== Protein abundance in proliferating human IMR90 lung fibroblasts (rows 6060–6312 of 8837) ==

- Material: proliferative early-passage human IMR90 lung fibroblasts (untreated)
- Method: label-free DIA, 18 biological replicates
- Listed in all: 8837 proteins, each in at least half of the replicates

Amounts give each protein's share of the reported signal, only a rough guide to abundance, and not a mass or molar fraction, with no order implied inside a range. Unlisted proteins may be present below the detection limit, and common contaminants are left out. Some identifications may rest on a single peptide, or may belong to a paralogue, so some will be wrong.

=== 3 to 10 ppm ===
- ABCA1
- ABCD4
- ABHD13
- ABL1
- ACTR6
- ADARB1
- ADCY3
- AGFG2
- AGPAT4
- AIG1
- ALAS1
- ALKBH1
- AMD1
- ANAPC10
- ANKRD39
- AP4M1
- APBB2
- ARL10
- ARL14EP
- ASXL2
- ATF6
- ATG13
- ATP9B
- BAD
- BAG1
- BLOC1S3
- BMPR1A
- BNIP3L
- BRD8
- BRPF1
- C2orf69
- C5orf24
- C8orf82
- CAPN15
- CASKIN2
- CBX8
- CCDC127
- CCDC186
- CCDC59
- CCND3
- CD274
- CDIN1
- CDK19
- CENPC
- CENPK
- CHPT1
- CHST3
- CIAO3
- CLCN6
- CNTLN
- COMMD6
- COX14
- COX18
- COX7A2L
- CP
- CPTP
- CRADD
- CREBBP
- CRTC2
- CTDSP1
- CYGB
- DAP
- DDX60
- DIP2A
- DIRAS1
- DPH2
- DPYD
- DUSP1
- EFNB1
- EIF4ENIF1
- ELL
- EMC9
- ENTPD5
- EPB41L5
- ERBB2
- EVI5
- F2R
- FAM111B
- FAM174A
- FARP2
- FAT4
- FBXO11
- FBXO5
- FBXW5
- FITM2
- FMNL2
- FMOD
- FOXK2
- FRA10AC1
- FRRS1
- GAS2L1
- GGPS1
- GMNN
- GPAM
- GPATCH1
- GSE1
- HAUS3
- HAUS8
- HIRIP3
- HMGXB3
- HMMR
- HOOK2
- ID1
- IFRD1
- ILRUN
- INO80
- IP6K1
- IRAK2
- ITPK1
- JMJD8
- KANK1
- KAT5
- KCTD20
- KDM5B
- KIAA0513
- KIAA1143
- KIAA1191
- KIF3B
- LARP1B
- LCMT2
- LIN7A
- LIN9
- LRRC1
- LRRC8E
- LYSMD1
- MAP2K7
- MARCHF7
- MED26
- MED29
- MED6
- MEF2D
- MELK
- MFSD14B
- MIA2
- MID1IP1
- MIGA1
- MLKL
- MRGBP
- MRPL52
- MRPS18C
- MYCBP
- MYO19
- NAV3
- NFKBIE
- NSMCE2
- NSUN6
- NTAQ1
- NTN4
- OFD1
- OGN
- OLFML3
- OSTM1
- PARP12
- PAXBP1
- PCCA
- PCDHGB5
- PET100
- PEX13
- PGLYRP2
- PGS1
- PHACTR2
- PHF1
- PIGO
- PKP4
- PLCB1
- PLCD3
- PLEKHA1
- PLS1
- PLVAP
- POLK
- POLR3F
- POMT1
- PPCDC
- PPFIBP2
- PPP1R37
- PPTC7
- PTGER2
- PTPN21
- PTPRA
- PTRH1
- RAB29
- RAD51
- RALBP1
- RBFA
- RBSN
- RCE1
- RDH10
- RMDN2
- RMND5A
- RNF121
- RNF141
- RPS6KB1
- RUNX2
- RXRA
- SASH1
- SAT2
- SELENOH
- SESN2
- SGCD
- SGSM3
- SIRT3
- SKA2
- SLC23A2
- SLC25A19
- SLC25A51
- SLC26A11
- SLC2A3
- SLC35C1
- SMAD5
- SMG6
- SMIM11
- SMYD2
- SNX21
- SPON2
- SPTY2D1
- STARD3
- STYX
- TCF20
- TEFM
- THEM4
- TLCD3A
- TLE4
- TMEM131L
- TMEM248
- TOMM6
- TONSL
- TOP3A
- TOP3B
- TRAF1
- TRAF3
- TRAF3IP1
- TREX1
- TSC22D1
- TSPAN9
- TTC30A
- TTC7B
- UBE2Q2
- UNC93B1
- UPP1
- USP28
- WDFY2
- WDR59
- WSB2
- YJU2
- ZBTB9
- ZEB2
- ZFP91
- ZKSCAN1
- ZMYM3
- ZMYND11
- ZNF281
- ZNF428
- ZWINT